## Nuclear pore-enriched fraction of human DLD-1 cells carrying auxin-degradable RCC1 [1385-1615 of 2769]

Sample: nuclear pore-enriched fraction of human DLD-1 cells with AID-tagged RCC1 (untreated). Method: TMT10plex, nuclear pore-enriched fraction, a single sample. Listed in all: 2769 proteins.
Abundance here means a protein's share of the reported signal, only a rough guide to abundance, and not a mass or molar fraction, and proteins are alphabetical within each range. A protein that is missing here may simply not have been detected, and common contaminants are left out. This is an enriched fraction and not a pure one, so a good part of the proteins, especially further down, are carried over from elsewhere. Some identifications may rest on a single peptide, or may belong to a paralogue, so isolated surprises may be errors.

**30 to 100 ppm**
- ABRAXAS1 – BRCA1-A complex subunit Abraxas 1 [Q6UWZ7]: known location: nucleus
- ACTR1A – Alpha-centractin [P61163]: known location: cytoplasm and cytoskeleton
- ACTR6 – Actin-related protein 6 [Q9GZN1]: known location: cytoplasm and cytoskeleton
- ACTR8 – Actin-related protein 8 [Q9H981]: known location: nucleus and chromosome
- AFAP1 – Actin filament-associated protein 1 [Q8N556]: known location: cytoplasm and cytoskeleton
- AMOTL2 – Angiomotin-like protein 2 [Q9Y2J4]: known location: recycling endosome and cytoplasm
- AP1G1 – AP-1 complex subunit gamma-1 [O43747]: known location: Golgi and cytoplasmic vesicle
- AP3M1 – AP-3 complex subunit mu-1 [Q9Y2T2]: known location: Golgi and cytoplasmic vesicle membrane
- ARF6 – ADP-ribosylation factor 6 [P62330]: known location: cytoplasm and cytosol
- ARHGEF7 – Rho guanine nucleotide exchange factor 7 [Q14155]: known location: cell junction and focal adhesion
- ASAP1 – Arf-GAP with SH3 domain, ANK repeat and PH domain-containing protein 1 [Q9ULH1]: known location: cytoplasm and membrane
- ATF7IP – Activating transcription factor 7-interacting protein 1 [Q6VMQ6]: known location: nucleus
- ATP1A1 – Sodium/potassium-transporting ATPase subunit alpha-1 [P05023]: known location: cell membrane and basolateral cell membrane
- ATP5F1B – ATP synthase F(1) complex subunit beta, mitochondrial [P06576]: known location: mitochondrion
- AURKB – Aurora kinase B [Q96GD4]: known location: nucleus and chromosome
- BABAM2 – BRISC and BRCA1-A complex member 2 [Q9NXR7]: known location: cytoplasm and nucleus
- BCL7B – B-cell CLL/lymphoma 7 protein family member B [Q9BQE9]
- BCL7C – B-cell CLL/lymphoma 7 protein family member C [Q8WUZ0]
- BMI1 – Polycomb complex protein BMI-1 [P35226]: known location: nucleus and cytoplasm
- C3 – Complement C3 [P01024]: known location: secreted and cell surface
- C6orf132 – Uncharacterized protein C6orf132 [Q5T0Z8]
- CAD – Multifunctional protein CAD [P27708]: known location: cytoplasm and nucleus
- CALCOCO2 – Calcium-binding and coiled-coil domain-containing protein 2 [Q13137]: known location: cytoplasm and perinuclear region
- CAMSAP2 – Calmodulin-regulated spectrin-associated protein 2 [Q08AD1]: known location: cytoplasm and cytoskeleton
- CCN2 – CCN family member 2 [P29279]: known location: secreted and extracellular space
- CCT5 – T-complex protein 1 subunit epsilon [P48643]: known location: cytoplasm and cytoskeleton
- CCT6A – T-complex protein 1 subunit zeta [P40227]: known location: cytoplasm
- CDCA8 – Borealin [Q53HL2]: known location: nucleus and nucleolus
- CDK13 – Cyclin-dependent kinase 13 [Q14004]: known location: nucleus
- CDK8 – Cyclin-dependent kinase 8 [P49336]: known location: nucleus
- CDK9 – Cyclin-dependent kinase 9 [P50750]: known location: nucleus and cytoplasm
- CEP120 – Centrosomal protein of 120 kDa [Q8N960]: known location: cytoplasm and cytoskeleton
- CEP135 – Centrosomal protein of 135 kDa [Q66GS9]: known location: cytoplasm and cytoskeleton
- CHTF8 – Chromosome transmission fidelity protein 8 homolog [P0CG13]: known location: nucleus
- CIZ1 – Cip1-interacting zinc finger protein [Q9ULV3]: known location: nucleus
- CLIC1 – Chloride intracellular channel protein 1 [O00299]: known location: nucleus and cytoplasm
- CLK3 – Dual specificity protein kinase CLK3 [P49761]: known location: nucleus and cytoplasm
- CNN2 – Calponin-2 [Q99439]
- CPVL – Probable serine carboxypeptidase CPVL [Q9H3G5]
- CREB1 – Cyclic AMP-responsive element-binding protein 1 [P16220]: known location: nucleus
- CSNK1G1 – Casein kinase I isoform gamma-1 [Q9HCP0]: known location: cytoplasm
- CUL4A – Cullin-4A [Q13619]
- CUTC – Copper homeostasis protein cutC homolog [Q9NTM9]: known location: cytoplasm and nucleus
- CWF19L2 – CWF19-like protein 2 [Q2TBE0]
- DAAM1 – Disheveled-associated activator of morphogenesis 1 [Q9Y4D1]: known location: cytoplasm and cytoskeleton
- DAPK3 – Death-associated protein kinase 3 [O43293]: known location: nucleus and pml body
- DHX30 – ATP-dependent RNA helicase DHX30 [Q7L2E3]: known location: cytoplasm and mitochondrion
- DHX38 – Pre-mRNA-splicing factor ATP-dependent RNA helicase PRP16 [Q92620]: known location: nucleus
- DNAJB11 – DnaJ homolog subfamily B member 11 [Q9UBS4]: known location: endoplasmic reticulum
- DNAJC9 – DnaJ homolog subfamily C member 9 [Q8WXX5]: known location: nucleus and cytoplasm
- DNTTIP1 – Deoxynucleotidyltransferase terminal-interacting protein 1 [Q9H147]: known location: nucleus
- DSC2 – Desmocollin-2 [Q02487]: known location: cell membrane and cell junction
- DYNC1LI2 – Cytoplasmic dynein 1 light intermediate chain 2 [O43237]: known location: cytoplasm and cytoskeleton
- EEA1 – Early endosome antigen 1 [Q15075]: known location: cytoplasm and early endosome membrane
- EFR3A – Protein EFR3 homolog A [Q14156]: known location: cell membrane and cytoplasm
- EIF3H – Eukaryotic translation initiation factor 3 subunit H [O15372]: known location: cytoplasm
- EIF3J – Eukaryotic translation initiation factor 3 subunit J [O75822]: known location: cytoplasm
- EIF4A1 – Eukaryotic initiation factor 4A-I [P60842]: known location: cytoplasm and perinuclear region
- EIF4B – Eukaryotic translation initiation factor 4B [P23588]
- EIF4G1 – Eukaryotic translation initiation factor 4 gamma 1 [Q04637]: known location: cytoplasm and nucleus
- ELOC – Elongin-C [Q15369]: known location: nucleus
- ENO1 – Alpha-enolase [P06733]: known location: cytoplasm and cell membrane
- EPC1 – Enhancer of polycomb homolog 1 [Q9H2F5]: known location: nucleus and cytoplasm
- ERBIN – Erbin [Q96RT1]: known location: cell junction and hemidesmosome
- EXOSC5 – Exosome complex component RRP46 [Q9NQT4]: known location: nucleus and nucleolus
- EXOSC6 – Exosome complex component MTR3 [Q5RKV6]: known location: cytoplasm and nucleus
- FAM133B – Protein FAM133B [Q5BKY9]
- FAM76B – Protein FAM76B [Q5HYJ3]: known location: nucleus
- FAM83F – Protein FAM83F [Q8NEG4]: known location: cell membrane
- FAM83G – Protein FAM83G [A6ND36]: known location: cytoplasm and cytosol
- FBXO11 – F-box only protein 11 [Q86XK2]: known location: nucleus and chromosome
- FNDC3B – Fibronectin type III domain-containing protein 3B [Q53EP0]: known location: membrane
- G3BP1 – Ras GTPase-activating protein-binding protein 1 [Q13283]: known location: cytoplasm and cytosol
- G3BP2 – Ras GTPase-activating protein-binding protein 2 [Q9UN86]: known location: cytoplasm and stress granule
- GART – Trifunctional purine biosynthetic protein adenosine-3 [P22102]
- GATD1 – Glutamine amidotransferase-like class 1 domain-containing protein 1 [Q8NB37]: known location: secreted and early endosome
- GPC1 – Glypican-1 [P35052]: known location: cell membrane and endosome
- GRHL1 – Grainyhead-like protein 1 homolog [Q9NZI5]: known location: nucleus
- GSN – Gelsolin [P06396]: known location: cytoplasm and cytoskeleton
- GTF2E1 – General transcription factor IIE subunit 1 [P29083]: known location: nucleus
- H1-4 – Histone H1.4 [P10412]: known location: nucleus and chromosome
- HCFC2 – Host cell factor 2 [Q9Y5Z7]: known location: cytoplasm and nucleus
- HNRNPH1 – Heterogeneous nuclear ribonucleoprotein H [P31943]: known location: nucleus and nucleoplasm
- HSPE1 – 10 kDa heat shock protein, mitochondrial [P61604]: known location: mitochondrion
- HSPH1 – Heat shock protein 105 kDa [Q92598]: known location: cytoplasm
- ICAM1 – Intercellular adhesion molecule 1 [P05362]: known location: membrane
- ILK – Scaffold protein ILK [Q13418]: known location: cell junction and focal adhesion
- ING5 – Inhibitor of growth protein 5 [Q8WYH8]: known location: nucleus and chromosome
- IST1 – IST1 homolog [P53990]: known location: cytoplasmic vesicle and cytoplasm
- ISY1 – Pre-mRNA-splicing factor ISY1 homolog [Q9ULR0]: known location: nucleus
- ITPR2 – Inositol 1,4,5-trisphosphate-gated calcium channel ITPR2 [Q14571]: known location: endoplasmic reticulum and cytoplasmic vesicle
- JADE3 – Protein Jade-3 [Q92613]
- KANSL2 – KAT8 regulatory NSL complex subunit 2 [Q9H9L4]: known location: nucleus and mitochondrion
- KAT2B – Histone acetyltransferase KAT2B [Q92831]: known location: nucleus and cytoplasm
- KCTD3 – BTB/POZ domain-containing protein KCTD3 [Q9Y597]: known location: cell membrane
- KLF5 – Krueppel-like factor 5 [Q13887]: known location: nucleus
- KLHL7 – Kelch-like protein 7 [Q8IXQ5]: known location: nucleus and cytoplasm
- KMT2B – Histone-lysine N-methyltransferase 2B [Q9UMN6]: known location: nucleus
- KNOP1 – Lysine-rich nucleolar protein 1 [Q1ED39]: known location: nucleus and nucleolus
- KPNA2 – Importin subunit alpha-1 [P52292]: known location: cytoplasm and nucleus
- L3MBTL2 – Lethal(3)malignant brain tumor-like protein 2 [Q969R5]: known location: nucleus
- L3MBTL3 – Lethal(3)malignant brain tumor-like protein 3 [Q96JM7]: known location: nucleus
- LACTB – Serine beta-lactamase-like protein LACTB, mitochondrial [P83111]: known location: mitochondrion
- LAMC1 – Laminin subunit gamma-1 [P11047]: known location: secreted and extracellular space
- LARP7 – La-related protein 7 [Q4G0J3]: known location: nucleus and nucleoplasm
- LBR – Delta(14)-sterol reductase LBR [Q14739]: known location: nucleus and endoplasmic reticulum
- LIN9 – Protein lin-9 homolog [Q5TKA1]: known location: nucleus and nucleoplasm
- LRRFIP2 – Leucine-rich repeat flightless-interacting protein 2 [Q9Y608]
- MAPRE1 – Microtubule-associated protein RP/EB family member 1 [Q15691]: known location: cytoplasm and cytoskeleton
- MBTD1 – MBT domain-containing protein 1 [Q05BQ5]: known location: nucleus and chromosome
- MECR – Enoyl-[acyl-carrier-protein] reductase, mitochondrial [Q9BV79]: known location: mitochondrion and cytoplasm
- METAP2 – Methionine aminopeptidase 2 [P50579]: known location: cytoplasm
- MIS18BP1 – Mis18-binding protein 1 [Q6P0N0]: known location: nucleus and chromosome
- MLF2 – Myeloid leukemia factor 2 [Q15773]: known location: cytoplasm and nucleus
- MORC3 – MORC family CW-type zinc finger protein 3 [Q14149]: known location: nucleus and nucleoplasm
- MOV10 – Helicase MOV-10 [Q9HCE1]: known location: cytoplasm and p-body
- MRGBP – MRG/MORF4L-binding protein [Q9NV56]: known location: nucleus
- MRRF – Ribosome-recycling factor, mitochondrial [Q96E11]: known location: mitochondrion
- MSL1 – Male-specific lethal 1 homolog [Q68DK7]: known location: nucleus and nucleoplasm
- MTF2 – Metal-response element-binding transcription factor 2 [Q9Y483]: known location: nucleus
- MTMR10 – Myotubularin-related protein 10 [Q9NXD2]
- MYCBP2 – E3 ubiquitin-protein ligase MYCBP2 [O75592]: known location: nucleus and cell projection
- NCAPH – Condensin complex subunit 2 [Q15003]: known location: nucleus and cytoplasm
- NCKIPSD – NCK-interacting protein with SH3 domain [Q9NZQ3]: known location: nucleus
- NCOA6 – Nuclear receptor coactivator 6 [Q14686]: known location: nucleus
- NDUFV1 – NADH dehydrogenase [ubiquinone] flavoprotein 1, mitochondrial [P49821]: known location: mitochondrion
- NF2 – Merlin [P35240]: known location: cell projection and filopodium membrane
- NFIB – Nuclear factor 1 B-type [O00712]: known location: nucleus
- NFX1 – Transcriptional repressor NF-X1 [Q12986]: known location: nucleus
- NGDN – Neuroguidin [Q8NEJ9]: known location: nucleus and nucleolus
- NIBAN2 – Protein Niban 2 [Q96TA1]: known location: cytoplasm and cytosol
- NIFK – MKI67 FHA domain-interacting nucleolar phosphoprotein [Q9BYG3]: known location: nucleus and nucleolus
- NPNT – Nephronectin [Q6UXI9]: known location: secreted and extracellular space
- NR2C2 – Nuclear receptor subfamily 2 group C member 2 [P49116]: known location: nucleus
- NSMCE3 – Non-structural maintenance of chromosomes element 3 homolog [Q96MG7]: known location: cytoplasm and nucleus
- ORC1 – Origin recognition complex subunit 1 [Q13415]: known location: nucleus
- PAK1IP1 – p21-activated protein kinase-interacting protein 1 [Q9NWT1]: known location: nucleus and nucleolus
- PALLD – Palladin [Q8WX93]: known location: cytoplasm and cytoskeleton
- PAPOLG – Poly(A) polymerase gamma [Q9BWT3]: known location: nucleus
- PAPSS2 – Bifunctional 3'-phosphoadenosine 5'-phosphosulfate synthase 2 [O95340]
- PARD6B – Partitioning defective 6 homolog beta [Q9BYG5]: known location: cytoplasm and cell membrane
- PDE4DIP – Myomegalin [Q5VU43]: known location: Golgi and cytoplasm
- PDIA3 – Protein disulfide-isomerase A3 [P30101]: known location: endoplasmic reticulum and melanosome
- PGK1 – Phosphoglycerate kinase 1 [P00558]: known location: cytoplasm and cytosol
- PHF1 – PHD finger protein 1 [O43189]: known location: nucleus and cytoplasm
- PHF10 – PHD finger protein 10 [Q8WUB8]: known location: nucleus
- PHF12 – PHD finger protein 12 [Q96QT6]: known location: nucleus
- PHF19 – PHD finger protein 19 [Q5T6S3]: known location: nucleus
- PHF21A – PHD finger protein 21A [Q96BD5]: known location: nucleus
- PLOD3 – Multifunctional procollagen lysine hydroxylase and glycosyltransferase LH3 [O60568]: known location: rough endoplasmic reticulum and endoplasmic reticulum
- PPIE – Peptidyl-prolyl cis-trans isomerase E [Q9UNP9]: known location: nucleus
- PPIP5K2 – Inositol hexakisphosphate and diphosphoinositol-pentakisphosphate kinase 2 [O43314]: known location: cytoplasm and cytosol
- PPP1CA – Serine/threonine-protein phosphatase PP1-alpha catalytic subunit [P62136]: known location: cytoplasm and nucleus
- PPP1R21 – Protein phosphatase 1 regulatory subunit 21 [Q6ZMI0]: known location: early endosome
- PPP1R8 – Nuclear inhibitor of protein phosphatase 1 [Q12972]: known location: nucleus and cytoplasm
- PRKCI – Protein kinase C iota type [P41743]: known location: cytoplasm and membrane
- PRPS2 – Ribose-phosphate pyrophosphokinase 2 [P11908]
- PSMD1 – 26S proteasome non-ATPase regulatory subunit 1 [Q99460]
- PUM3 – Pumilio homolog 3 [Q15397]: known location: nucleus and nucleolus
- RAD51AP1 – RAD51-associated protein 1 [Q96B01]: known location: chromosome and nucleus
- RBMX2 – RNA-binding motif protein, X-linked 2 [Q9Y388]: known location: nucleus
- RFC5 – Replication factor C subunit 5 [P40937]: known location: nucleus
- RFX1 – MHC class II regulatory factor RFX1 [P22670]: known location: nucleus
- RIOX2 – Ribosomal oxygenase 2 [Q8IUF8]: known location: nucleus and nucleolus
- RNF169 – E3 ubiquitin-protein ligase RNF169 [Q8NCN4]: known location: chromosome and nucleus
- RPL10 – Large ribosomal subunit protein uL16 [P27635]: known location: cytoplasm
- RPL12 – Large ribosomal subunit protein uL11 [P30050]: known location: cytoplasm
- RPL14 – Large ribosomal subunit protein eL14 [P50914]: known location: cytoplasm
- RPL29 – Large ribosomal subunit protein eL29 [P47914]: known location: cytoplasm
- RPL30 – Large ribosomal subunit protein eL30 [P62888]: known location: cytoplasm
- RPL9 – Large ribosomal subunit protein uL6 [P32969]: known location: cytoplasm
- RPS15A – Small ribosomal subunit protein uS8 [P62244]: known location: cytoplasm and nucleus
- RPS5 – Small ribosomal subunit protein uS7 [P46782]: known location: cytoplasm and nucleus
- RUNX1 – Runt-related transcription factor 1 [Q01196]: known location: nucleus
- RYBP – RING1 and YY1-binding protein [Q8N488]: known location: nucleus and cytoplasm
- SARNP – SAP domain-containing ribonucleoprotein [P82979]: known location: nucleus
- SDCBP – Syntenin-1 [O00560]: known location: cell junction and focal adhesion
- SEC23A – Protein transport protein Sec23A [Q15436]: known location: cytoplasmic vesicle and copii-coated vesicle membrane
- SEC23B – Protein transport protein Sec23B [Q15437]: known location: cytoplasmic vesicle and copii-coated vesicle membrane
- SERPINE2 – Glia-derived nexin [P07093]: known location: secreted and extracellular space
- SET – Protein SET [Q01105]: known location: cytoplasm and cytosol
- SFMBT1 – Scm-like with four MBT domains protein 1 [Q9UHJ3]: known location: nucleus
- SGF29 – SAGA-associated factor 29 [Q96ES7]: known location: nucleus
- SHCBP1 – SHC SH2 domain-binding protein 1 [Q8NEM2]: known location: midbody and cytoplasm
- SHOC2 – Leucine-rich repeat protein SHOC-2 [Q9UQ13]: known location: cytoplasm and nucleus
- SHTN1 – Shootin-1 [A0MZ66]: known location: perikaryon and cell projection
- SIRT6 – NAD-dependent protein deacylase sirtuin-6 [Q8N6T7]: known location: nucleus and chromosome
- SLC16A1 – Monocarboxylate transporter 1 [P53985]: known location: cell membrane and basolateral cell membrane
- SLC3A2 – Amino acid transporter heavy chain SLC3A2 [P08195]: known location: apical cell membrane and cell membrane
- SMN1 – Survival motor neuron protein [Q16637]: known location: nucleus and gem
- SNRPD1 – Small nuclear ribonucleoprotein Sm D1 [P62314]: known location: cytoplasm and cytosol
- SNTB2 – Beta-2-syntrophin [Q13425]: known location: membrane and cytoplasmic vesicle
- SP1 – Transcription factor Sp1 [P08047]: known location: nucleus and cytoplasm
- SPIN1 – Spindlin-1 [Q9Y657]: known location: nucleus and nucleolus
- SQSTM1 – Sequestosome-1 [Q13501]: known location: cytoplasmic vesicle and autophagosome
- SRGAP1 – SLIT-ROBO Rho GTPase-activating protein 1 [Q7Z6B7]
- SRSF2 – Serine/arginine-rich splicing factor 2 [Q01130]: known location: nucleus and nucleoplasm
- SS18 – Protein SSXT [Q15532]: known location: nucleus
- STAU1 – Double-stranded RNA-binding protein Staufen homolog 1 [O95793]: known location: cytoplasm and rough endoplasmic reticulum
- SUPT20H – Transcription factor SPT20 homolog [Q8NEM7]: known location: nucleus
- SUPT4H1 – Transcription elongation factor SPT4 [P63272]: known location: nucleus
- SYNJ2 – Synaptojanin-2 [O15056]: known location: cytoplasm and cell membrane
- TAF10 – Transcription initiation factor TFIID subunit 10 [Q12962]: known location: nucleus
- TAF5L – TAF5-like RNA polymerase II p300/CBP-associated factor-associated factor 65 kDa subunit 5L [O75529]: known location: nucleus
- TAF7 – Transcription initiation factor TFIID subunit 7 [Q15545]: known location: nucleus
- TAF9B – Transcription initiation factor TFIID subunit 9B [Q9HBM6]: known location: nucleus
- TDRD3 – Tudor domain-containing protein 3 [Q9H7E2]: known location: cytoplasm and nucleus
- TMEM201 – Transmembrane protein 201 [Q5SNT2]: known location: nucleus and cytoplasm
- TNS3 – Tensin-3 [Q68CZ2]: known location: cell junction and focal adhesion
- TNS4 – Tensin-4 [Q8IZW8]: known location: cell junction and focal adhesion
- TOPBP1 – DNA topoisomerase 2-binding protein 1 [Q92547]: known location: nucleus and chromosome
- TP53BP2 – Apoptosis-stimulating of p53 protein 2 [Q13625]: known location: cytoplasm and perinuclear region
- TPRN – Taperin [Q4KMQ1]: known location: cell projection and stereocilium
- TRA2A – Transformer-2 protein homolog alpha [Q13595]: known location: nucleus
- TRIM2 – Tripartite motif-containing protein 2 [Q9C040]: known location: cytoplasm
- TRIM56 – E3 ubiquitin-protein ligase TRIM56 [Q9BRZ2]: known location: cytoplasm
- TRMT61A – tRNA (adenine(58)-N(1))-methyltransferase catalytic subunit TRMT61A [Q96FX7]: known location: nucleus
- TSR1 – Pre-rRNA-processing protein TSR1 homolog [Q2NL82]: known location: nucleus and nucleolus
- TUBB3 – Tubulin beta-3 chain [Q13509]: known location: cytoplasm and cytoskeleton
- TUFM – Elongation factor Tu, mitochondrial [P49411]: known location: mitochondrion
- ULBP2 – UL16-binding protein 2 [Q9BZM5]: known location: cell membrane and endoplasmic reticulum
- UPF3B – Regulator of nonsense transcripts 3B [Q9BZI7]: known location: nucleus and cytoplasm
- VDAC2 – Non-selective voltage-gated ion channel VDAC2 [P45880]: known location: mitochondrion and membrane
- WDHD1 – WD repeat and HMG-box DNA-binding protein 1 [O75717]: known location: nucleus and nucleoplasm
- WDR12 – Ribosome biogenesis protein WDR12 [Q9GZL7]: known location: nucleus and nucleolus
- WDR6 – tRNA (34-2'-O)-methyltransferase regulator WDR6 [Q9NNW5]: known location: cytoplasm
- WWP2 – NEDD4-like E3 ubiquitin-protein ligase WWP2 [O00308]: known location: nucleus
- YTHDF1 – YTH domain-containing family protein 1 [Q9BYJ9]: known location: cytoplasm and p-body
- YWHAZ – 14-3-3 protein zeta/delta [P63104]: known location: cytoplasm and melanosome
- ZBTB33 – Transcriptional regulator Kaiso [Q86T24]: known location: nucleus and cytoplasm
- ZNF148 – Zinc finger protein 148 [Q9UQR1]: known location: nucleus